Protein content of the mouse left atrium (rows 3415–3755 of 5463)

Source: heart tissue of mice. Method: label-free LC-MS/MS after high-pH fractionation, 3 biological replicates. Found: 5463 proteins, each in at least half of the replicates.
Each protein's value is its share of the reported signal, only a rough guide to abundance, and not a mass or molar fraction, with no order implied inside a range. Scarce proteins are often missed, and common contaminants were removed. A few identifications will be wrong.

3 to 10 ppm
• Alanine--tRNA ligase, mitochondrial (Aars2)
• Lysosomal cobalamin transporter ABCD4 (Abcd4)
• Arf-GAP with coiled-coil, ANK repeat and PH domain-containing protein 2 (Acap2)
• Apoptotic chromatin condensation inducer in the nucleus (Acin1)
• ADP-ribosylhydrolase ARH3 (Adprs)
• Arf-GAP domain and FG repeat-containing protein 2 (Agfg2)
• Protein argonaute-3 (Ago3)
• Activator of 90 kDa heat shock protein ATPase homolog 2 (Ahsa2)
• Allograft inflammatory factor 1-like (Aif1l)
• Cytosolic 10-formyltetrahydrofolate dehydrogenase (Aldh1l1)
• Fructose-bisphosphate aldolase B (Aldob)
• Polyunsaturated fatty acid lipoxygenase ALOX12 (Alox12)
• Anaphase-promoting complex subunit 1 (Anapc1)
• Angiopoietin-1 (Angpt1)
• Ankyrin repeat domain-containing protein 17 (Ankrd17)
• Serine/threonine-protein phosphatase 6 regulatory ankyrin repeat subunit A (Ankrd28)
• aldehyde oxidase 1 (Aox1)
• AP-2 complex subunit sigma (Ap2s1)
• Apolipoprotein C-IV (Apoc4)
• Apolipoprotein D (Apod)
• Arf-GAP with Rho-GAP domain, ANK repeat and PH domain-containing protein 1 (Arap1)
• Rho GTPase-activating protein 35 (Arhgap35)
• Rho guanine nucleotide exchange factor 6 (Arhgef6)
• Armadillo-like helical domain-containing protein 3 (Armh3)
• Asporin (Aspn)
• V-type proton ATPase 116 kDa subunit a 2 (Atp6v0a2)
• Phospholipid-transporting ATPase IA (Atp8a1)
• BRCA2 and CDKN1A-interacting protein (Bccip)
• Bridge-like lipid transfer protein family member 2 (Bltp2)
• BLOC-1-related complex subunit 5 (Borcs5)
• Golgi-resident adenosine 3',5'-bisphosphate 3'-phosphatase (Bpnt2)
• Complement C1q subcomponent subunit A (C1qa)
• complement component 1, s subcomponent 1 (C1s1)
• Calcium/calmodulin-dependent protein kinase type 1D (Camk1d)
• Carnosine N-methyltransferase (Carnmt1)
• Coiled-coil domain-containing protein 124 (Ccdc124)
• Coiled-coil domain-containing protein 171 (Ccdc171)
• Coiled-coil domain-containing protein 43 (Ccdc43)
• Coiled-coil domain-containing protein 50 (Ccdc50)
• Coiled-coil domain-containing protein 91 (Ccdc91)
• CD82 antigen (Cd82)
• Cell division cycle protein 16 homolog (Cdc16)
• Cell division cycle 5-like protein (Cdc5l)
• Cyclin-dependent kinase 16 (Cdk16)
• Cyclin-dependent kinase 4 inhibitor C (Cdkn2c)
• Charged multivesicular body protein 6 (Chmp6)
• Probable cytosolic iron-sulfur protein assembly protein CIAO1 (Ciao1)
• Cx9C motif-containing protein 4 (Cmc4)
• Cap-specific mRNA (nucleoside-2'-O-)-methyltransferase 1 (Cmtr1)
• Bifunctional coenzyme A synthase (Coasy)
• Conserved oligomeric Golgi complex subunit 4 (Cog4)
• component of oligomeric golgi complex 7 (Cog7)
• Collagen alpha-1(IV) chain (Col4a1)
• collectin sub-family member 12 (Colec12)
• COMM domain-containing protein 2 (Commd2)
• COMM domain-containing protein 7 (Commd7)
• Catechol O-methyltransferase domain-containing protein 1 (Comtd1)
• COP9 signalosome complex subunit 7b (Cops7b)
• Cartilage-associated protein (Crtap)
• Casein kinase I isoform delta (Csnk1d)
• Casein kinase II subunit alpha' (Csnk2a2)
• Procathepsin L (Ctsl)
• Spliceosome-associated protein CWC15 homolog (Cwc15)
• cylindromatosis (turban tumor syndrome) (Cyld)
• CYFIP-related Rac1 interactor A (Cyria)
• Leydig cell tumor 10 kDa protein homolog (D8Ertd738e)
• DDB1- and CUL4-associated factor 6 (Dcaf6)
• Dynactin subunit 5 (Dctn5)
• Dynactin subunit 6 (Dctn6)
• L-xylulose reductase (Dcxr)
• DDRGK domain-containing protein 1 (Ddrgk1)
• DEAD (Asp-Glu-Ala-Asp) box polypeptide 23 (Ddx23)
• DNA fragmentation factor subunit alpha (Dffa)
• diacylglycerol kinase zeta (Dgkz)
• ATP-dependent RNA helicase DHX29 (Dhx29)
• Exosome complex exonuclease RRP44 (Dis3)
• DIS3-like exonuclease 2 (Dis3l2)
• DnaJ homolog subfamily B member 6 (Dnajb6)
• DnaJ homolog subfamily C member 24 (Dnajc24)
• DNL-type zinc finger protein (Dnlz)
• Dedicator of cytokinesis protein 6 (Dock6)
• dedicator of cytokinesis 9 (Dock9)
• Dermatopontin (Dpt)
• dihydropyrimidinase-like 4 (Dpysl4)
• Dihydropyrimidinase-related protein 5 (Dpysl5)
• Protein Dr1 (Dr1)
• D-aminoacyl-tRNA deacylase 1 (Dtd1)
• Dynein light chain Tctex-type 3 (Dynlt3)
• Endoplasmic reticulum membrane protein complex subunit 7 (Emc7)
• Glycerophosphocholine cholinephosphodiesterase ENPP6 (Enpp6)
• UPF0235 protein C15orf40 homolog (ENSMUSG00000025102)
• Uncharacterized protein C1orf198 homolog (ENSMUSG00000031983)
• EGF domain-specific O-linked N-acetylglucosamine transferase (Eogt)
• Erbin (Erbin)
• Exocyst complex component 5 (Exoc5)
• endo/exonuclease (5-3), endonuclease G-like (Exog)
• Coagulation factor V (F5)
• Coagulation factor IX (F9)
• Protein FAM3C (Fam3c)
• FAST kinase domain-containing protein 2, mitochondrial (Fastkd2)
• F-box only protein 6 (Fbxo6)
• Farnesyl pyrophosphate synthase (Fdps)
• Protein FMC1 homolog (Fmc1)
• fibronectin type III domain containing 3B (Fndc3b)
• Protein farnesyltransferase subunit beta (Fntb)
• FERM domain-containing protein 8 (Frmd8)
• Follistatin-related protein 1 (Fstl1)
• FUN14 domain-containing protein 1 (Fundc1)
• Friend virus susceptibility protein 1 (Fv1)
• FYN-binding protein 1 (Fyb1)
• GRB2-associated-binding protein 1 (Gab1)
• Glutamine amidotransferase-like class 1 domain-containing protein 1 (Gatd1)
• Lysosomal acid glucosylceramidase (Gba1)
• Guanylate-binding protein 3 (Gbp3)
• GH3 domain-containing protein (Ghdc)
• Beta-galactosidase (Glb1)
• predicted gene 20521 (Gm20521)
• Guanine nucleotide-binding protein G(i) subunit alpha-3 (Gnai3)
• Guanine nucleotide-binding protein G(I)/G(S)/G(O) subunit gamma-10 (Gng10)
• Golgi membrane protein 1 (Golm1)
• Golgi reassembly-stacking protein 1 (Gorasp1)
• Guanylate cyclase soluble subunit alpha-1 (Gucy1a1)
• HCLS1-associated protein X-1 (Hax1)
• hemoglobin, theta 1B (Hbq1b)
• histone deacetylase 5 (Hdac5)
• Hepatoma-derived growth factor-related protein 2 (Hdgfl2)
• Hepatocyte growth factor activator serine protease (Hgfac)
• Non-histone chromosomal protein HMG-14 (Hmgn1)
• huntingtin (Htt)
• Interferon-induced helicase C domain-containing protein 1 (Ifih1)
• insulin-like growth factor binding protein, acid labile subunit (Igfals)
• Immunoglobulin superfamily member 3 (Igsf3)
• 2-hydroxyacyl-CoA lyase 2 (Ilvbl)
• Protein IMPACT (Impact)
• Integrator complex subunit 6 (Ints6)
• Integrin alpha-9 (Itga9)
• integrin beta 2 (Itgb2)
• Influenza virus NS1A-binding protein homolog (Ivns1abp)
• Immunoglobulin J chain (Jchain)
• Junctophilin-1 (Jph1)
• E3 ubiquitin-protein ligase KCMF1 (Kcmf1)
• potassium inwardly rectifying channel, subfamily J, member 11 (Kcnj11)
• Importin subunit alpha-5 (Kpna1)
• Ragulator complex protein LAMTOR2 (Lamtor2)
• Ragulator complex protein LAMTOR4 (Lamtor4)
• Glutathione S-transferase LANCL1 (Lancl1)
• La-related protein 4B (Larp4b)
• Protein LSM14 homolog A (Lsm14a)
• Lymphocyte-specific protein 1 (Lsp1)
• Latent-transforming growth factor beta-binding protein 1 (Ltbp1)
• Leucine zipper protein 1 (Luzp1)
• Lymphatic vessel endothelial hyaluronic acid receptor 1 (Lyve1)
• Mannosyl-oligosaccharide 1,2-alpha-mannosidase IA (Man1a1)
• Alpha-mannosidase 2C1 (Man2c1)
• microtubule-associated protein 7 (Map7)
• Mannan-binding lectin serine protease 2 (Masp2)
• Multiple coagulation factor deficiency protein 2 homolog (Mcfd2)
• Induced myeloid leukemia cell differentiation protein Mcl-1 homolog (Mcl1)
• MAPK regulated corepressor interacting protein 2 (Mcrip2)
• Methionine aminopeptidase 1D, mitochondrial (Metap1d)
• Methyltransferase-like 26 (Mettl26)
• [F-actin]-monooxygenase MICAL3 (Mical3)
• Mitochondrial dynamics protein MID51 (Mief1)
• Mitochondrial dynamics protein MID49 (Mief2)
• Ubiquitin carboxyl-terminal hydrolase MINDY-2 (Mindy2)
• Multiple inositol polyphosphate phosphatase 1 (Minpp1)
• E3 ubiquitin-protein ligase makorin-2 (Mkrn2)
• ER membrane protein complex subunit 5 (Mmgt1)
• MMS19 nucleotide excision repair protein homolog (Mms19)
• Adenylyltransferase and sulfurtransferase MOCS3 (Mocs3)
• Mannosyl-oligosaccharide glucosidase (Mogs)
• Protein MON2 homolog (Mon2)
• membrane protein, palmitoylated 7 (MAGUK p55 subfamily member 7) (Mpp7)
• mitochondrial ribosomal protein L32 (Mrpl32)
• Peptide chain release factor 1-like, mitochondrial (Mtrf1l)
• Mitochondrial translation release factor in rescue (Mtrfr)
• myosin, heavy chain 15 (Myh15)
• Neurobeachin (Nbea)
• SH2/SH3 adapter protein Nck1 (Nck1)
• Nuclear receptor coactivator 5 (Ncoa5)
• NADH dehydrogenase [ubiquinone] 1 alpha subcomplex assembly factor 8 (Ndufaf8)
• neural precursor cell expressed, developmentally down-regulated gene 4-like (Nedd4l)
• Negative elongation factor B (Nelfb)
• Nuclear factor 1 C-type (Nfic)
• nuclear factor I/X (Nfix)
• Glucocorticoid receptor (Nr3c1)
• Sterol-4-alpha-carboxylate 3-dehydrogenase, decarboxylating (Nsdhl)
• nucleoporin 205 (Nup205)
• Nuclear pore complex protein Nup214 (Nup214)
• Nucleoporin Nup37 (Nup37)
• Nucleoporin p58/p45 (Nup58)
• nucleoporin 98 (Nup98)
• O-sialoglycoprotein endopeptidase (Osgep)
• phosphofurin acidic cluster sorting protein 2 (Pacs2)
• Polyadenylate-binding protein-interacting protein 1 (Paip1)
• Presenilin-associated rhomboid-like protein, mitochondrial (Parl)
• Procollagen C-endopeptidase enhancer 1 (Pcolce)
• cGMP-inhibited 3',5'-cyclic phosphodiesterase 3A (Pde3a)
• [Pyruvate dehydrogenase [acetyl-transferring]]-phosphatase 2, mitochondrial (Pdp2)
• Peroxisomal trans-2-enoyl-CoA reductase (Pecr)
• Peroxisomal membrane protein 11B (Pex11b)
• Phosphorylase b kinase gamma catalytic chain, skeletal muscle/heart isoform (Phkg1)
• 5-phosphohydroxy-L-lysine phospho-lyase (Phykpl)
• Phosphatidylinositol 3-kinase regulatory subunit alpha (Pik3r1)
• Phosphoinositide 3-kinase regulatory subunit 4 (Pik3r4)
• Phosphatidylserine decarboxylase proenzyme, mitochondrial (Pisd)
• PITH domain-containing protein 1 (Pithd1)
• Inactive phospholipase C-like protein 1 (Plcl1)
• pleckstrin homology domain containing, family M (with RUN domain) member 2 (Plekhm2)
• Perilipin-5 (Plin5)
• Phospholipid transfer protein (Pltp)
• N-fatty-acyl-amino acid synthase/hydrolase PM20D1 (Pm20d1)
• polynucleotide kinase 3- phosphatase (Pnkp)
• GDP-fucose protein O-fucosyltransferase 1 (Pofut1)
• Protein O-glucosyltransferase 2 (Poglut2)
• DNA-directed RNA polymerases I, II, and III subunit RPABC3 (Polr2h)
• protein tyrosine phosphatase, receptor type, f polypeptide (PTPRF), interacting protein (liprin), alpha 1 (Ppfia1)
• Protein phosphatase 1 regulatory subunit 14B (Ppp1r14b)
• Protein phosphatase 1 regulatory subunit 21 (Ppp1r21)
• protein phosphatase 1, regulatory subunit 3D (Ppp1r3d)
• Serine/threonine-protein phosphatase 2B catalytic subunit beta isoform (Ppp3cb)
• protein phosphatase 6, regulatory subunit 2 (Ppp6r2)
• Vitamin K-dependent protein S (Pros1)
• U4/U6 small nuclear ribonucleoprotein Prp31 (Prpf31)
• peripherin (Prph)
• 26S proteasome non-ATPase regulatory subunit 10 (Psmd10)
• Focal adhesion kinase 1 (Ptk2)
• PTK2 protein tyrosine kinase 2 beta (Ptk2b)
• Protein tyrosine phosphatase type IVA 2 (Ptp4a2)
• Tyrosine-protein phosphatase non-receptor type 12 (Ptpn12)
• Pumilio homolog 1 (Pum1)
• Glycogen phosphorylase, liver form (Pygl)
• Partner of Y14 and mago (Pym1)
• glutamine-rich 1 (Qrich1)
• Ras-related protein Rab-24 (Rab24)
• Ras-related protein Rab-8B (Rab8b)
• Guanine nucleotide exchange factor MSS4 (Rabif)
• Rab-like protein 6 (Rabl6)
• Ral GTPase activating protein, alpha subunit 1 (Ralgapa1)
• Ras GTPase-activating protein 3 (Rasa3)
• RNA-binding protein with multiple splicing 2 (Rbpms2)
• RING finger and CHY zinc finger domain-containing protein 1 (Rchy1)
• reticuloendotheliosis oncogene (Rel)
• RalBP1-associated Eps domain-containing protein 1 (Reps1)
• Rho-related GTP-binding protein RhoB (Rhob)
• 2-iminobutanoate/2-iminopropanoate deaminase (Rida)
• Receptor-interacting serine/threonine-protein kinase 1 (Ripk1)
• Rho family-interacting cell polarization regulator 1 (Ripor1)
• Regulator of microtubule dynamics protein 2 (Rmdn2)
• Protein XRP2 (Rp2)
• Replication protein A 32 kDa subunit (Rpa2)
• Replication protein A 14 kDa subunit (Rpa3)
• Ribosomal protein S6 kinase beta-2 (Rps6kb2)
• Ribonucleoside-diphosphate reductase large subunit (Rrm1)
• Protein RUFY3 (Rufy3)
• Secretory carrier-associated membrane protein 2 (Scamp2)
• Sodium channel protein type 7 subunit alpha (Scn7a)
• SCY1-like 1 (S. cerevisiae) (Scyl1)
• Succinate dehydrogenase assembly factor 1, mitochondrial (Sdhaf1)
• Succinate dehydrogenase assembly factor 2, mitochondrial (Sdhaf2)
• Succinate dehydrogenase cytochrome b560 subunit, mitochondrial (Sdhc)
• Succinate dehydrogenase [ubiquinone] cytochrome b small subunit, mitochondrial (Sdhd)
• Protein transport protein Sec24A (Sec24a)
• Translocation protein SEC63 homolog (Sec63)
• selenoprotein (Selenof)
• Protein adenylyltransferase SelO, mitochondrial (Selenoo)
• Histone-lysine N-methyltransferase SETD7 (Setd7)
• Sideroflexin-1 (Sfxn1)
• Epsilon-sarcoglycan (Sgce)
• NAD-dependent protein lipoamidase sirtuin-4, mitochondrial (Sirt4)
• Mitochondrial dicarboxylate carrier (Slc25a10)
• Choline transporter-like protein 1 (Slc44a1)
• Schlafen family member 5 (Slfn5)
• Stromal membrane-associated protein 2 (Smap2)
• U1 small nuclear ribonucleoprotein C (Snrpc)
• Sorting nexin-4 (Snx4)
• sorting nexin 7 (Snx7)
• Sperm-associated antigen 7 (Spag7)
• Signal peptidase complex subunit 3 (Spcs3)
• Sequestosome-1 (Sqstm1)
• signal recognition particle 19 (Srp19)
• serine/arginine-rich splicing factor 4 (Srsf4)
• Starch-binding domain-containing protein 1 (Stbd1)
• Serine/threonine-protein kinase 26 (Stk26)
• Syntaxin-18 (Stx18)
• Syntaxin-8 (Stx8)
• syntaxin binding protein 6 (amisyn) (Stxbp6)
• Serine/threonine/tyrosine-interacting-like protein 2 (Styxl2)
• Transcription elongation factor SPT4-A (Supt4h1a)
• Tubulin-specific chaperone E (Tbce)
• F-box-like/WD repeat-containing protein TBL1X (Tbl1x)
• F-box-like/WD repeat-containing protein TBL1XR1 (Tbl1xr1)
• T cell activation inhibitor, mitochondrial (Tcaim)
• Threonine synthase-like 2 (Thnsl2)
• Mitochondrial import inner membrane translocase subunit Tim22 (Timm22)
• Metalloproteinase inhibitor 3 (Timp3)
• Translation machinery-associated protein 7 (Tma7)
• Transmembrane and coiled-coil domain protein 3 (Tmcc3)
• Transmembrane emp24 domain-containing protein 5 (Tmed5)
• Transmembrane protein 160 (Tmem160)
• Transmembrane protein 163 (Tmem163)
• Transmembrane protein 177 (Tmem177)
• Cell cycle control protein 50A (Tmem30a)
• target of myb1-like 1 (chicken) (Tom1l1)
• Mitochondrial import receptor subunit TOM40B (Tomm40l)
• DNA topoisomerase 1 (Top1)
• Trafficking protein particle complex subunit 13 (Trappc13)
• E3 ubiquitin-protein ligase TRIM32 (Trim32)
• Triple functional domain protein (Trio)
• Thyroid receptor-interacting protein 6 (Trip6)
• tuberous sclerosis 2 (Tsc2)
• TSC22 domain family protein 2 (Tsc22d2)
• TSC22 domain family protein 3 (Tsc22d3)
• Tetraspanin-7 (Tspan7)
• tumor suppressing subtransferable candidate 1 (Tssc1)
• Thiosulfate sulfurtransferase/rhodanese-like domain-containing protein 3 (Tstd3)
• Tetratricopeptide repeat protein 19, mitochondrial (Ttc19)
• Alpha-taxilin (Txlna)
• Ubiquitin-ribosomal protein eL40 fusion protein (Uba52/Ubb/Ubc)
• Ubiquitin-conjugating enzyme E2 G1 (Ube2g1)
• uridine-cytidine kinase 1 (Uck1)
• Uridine-cytidine kinase-like 1 (Uckl1)
• Uracil phosphoribosyltransferase homolog (Uprt)
• Ubiquinol-cytochrome c reductase complex assembly factor 1 (Uqcc1)
• Ubiquinol-cytochrome c reductase complex assembly factor 4 (Uqcc4)
• Ubiquitin carboxyl-terminal hydrolase 25 (Usp25)
• Protein VAC14 homolog (Vac14)
• Vesicle-associated membrane protein 2 (Vamp2)
• Vesicle-associated membrane protein 5 (Vamp5)
• Vacuolar protein sorting-associated protein 11 homolog (Vps11)
• Vacuolar protein sorting-associated protein 26C (Vps26c)
• Vacuolar protein sorting-associated protein 37B (Vps37b)
• Tryptophan--tRNA ligase, mitochondrial (Wars2)
• WAS/WASL interacting protein family, member 3 (Wipf3)
• Protein YIF1B (Yif1b)
• YLP motif containing 1 (Ylpm1)
• YTH domain-containing family protein 1 (Ythdf1)
• YTH domain-containing family protein 2 (Ythdf2)
• zinc finger, matrin-like (Zfp638)
• Zinc finger FYVE domain-containing protein 16 (Zfyve16)
• NFX1-type zinc finger-containing protein 1 (Znfx1)